## Involucrin (Ivl) in Mus musculus

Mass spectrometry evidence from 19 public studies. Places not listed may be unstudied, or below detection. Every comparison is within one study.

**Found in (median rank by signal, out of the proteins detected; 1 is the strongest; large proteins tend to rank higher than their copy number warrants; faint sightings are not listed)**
urinary catheter (Mus musculus with Enterococcus faecalis)	#46 of 140 (1 study)
skin	#610 of 5500 (2 studies, 500 to 720)
back skin	#670 of 3600 (1 study)
cultured microglia	#1400 of 7000 (1 study)
pericytes	#1400 of 5000 (1 study)
forepaw	#1200 of 3500 (1 study)
lung fibroblasts	#2300 of 7100 (1 study)
paw skin	#2400 of 6900 (2 studies, 1800 to 3100)
embryonic fibroblasts	#4300 of 7900 (2 studies, 3100 to 5500)
pancreatic cancer cells	#4700 of 7100 (1 study)
podocytes	#5100 of 7400 (1 study)

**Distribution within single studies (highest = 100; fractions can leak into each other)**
cultured microglia 100, BV-2 cells 1
paw skin 100

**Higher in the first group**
6-AN/Cys@ZIF-8 (24 h) vs untreated, in mouse Hepa1-6 hepatoma cells: 1.6× (n=4)
CCDC134 knockout vs control sgRen, in Hoxb8-immortalized myeloid progenitors from C57BL/6 mice differentiated into macrophages in culture: 1.6× (n=4)
bleomycin (21 days) vs PBS, in wild type, in lung of adult C57BL/6J mice: 1.4× (n=3)
siRNA knockdown vs negative control siRNA, in cultured NG2-positive pericytes from mouse skin: 1.5× (n=3)
cligosiban vs vehicle gel, both with imiquimod, in back skin of adult mice: 1.6× (n=6)
anti-IL-17RA antibody vs vehicle gel, both with imiquimod, in back skin of adult mice: 1.6× (n=6)

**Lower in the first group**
GATA-2 -77 enhancer mutant vs wild type, in FACS-sorted blood progenitor cells from mice: 2.6× (n=3)
Foxn1 overexpression vs GFP control, both in hypoxia, in cultured mouse keratinocytes co-cultured with dermal fibroblasts: 2.2×
450 mOsm/l medium vs 350 mOsm/l control, both at 37 °C, in quiescent primary lung fibroblasts from mice, grown to confluence in culture: 1.4× (n=2)
32 °C vs 37 °C, both in 350 mOsm/l medium, in quiescent primary lung fibroblasts from mice, grown to confluence in culture: 2× (n=2)

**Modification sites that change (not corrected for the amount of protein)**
S24 phosphorylation (P48997): 450 mOsm/l medium vs 350 mOsm/l control, both at 37 °C, in quiescent primary lung fibroblasts from mice, grown to confluence in culture: 1.7× lower (n=2)
S24 phosphorylation (P48997): 32 °C vs 37 °C, both in 350 mOsm/l medium, in quiescent primary lung fibroblasts from mice, grown to confluence in culture: 3.4× lower (n=2)
S283 phosphorylation (P48997): 450 mOsm/l medium vs 350 mOsm/l control, both at 37 °C, in quiescent primary lung fibroblasts from mice, grown to confluence in culture: 1.4× lower (n=2)
S283 phosphorylation (P48997): 32 °C vs 37 °C, both in 350 mOsm/l medium, in quiescent primary lung fibroblasts from mice, grown to confluence in culture: 1.7× lower (n=2)
S91 phosphorylation (P48997): 450 mOsm/l medium vs 350 mOsm/l control, both at 37 °C, in quiescent primary lung fibroblasts from mice, grown to confluence in culture: 1.7× lower (n=2)
S91 phosphorylation (P48997): 32 °C vs 37 °C, both in 350 mOsm/l medium, in quiescent primary lung fibroblasts from mice, grown to confluence in culture: 2.7× lower (n=2)
T200 phosphorylation (P48997): 450 mOsm/l medium vs 350 mOsm/l control, both at 37 °C, in quiescent primary lung fibroblasts from mice, grown to confluence in culture: 2.2× lower (n=2)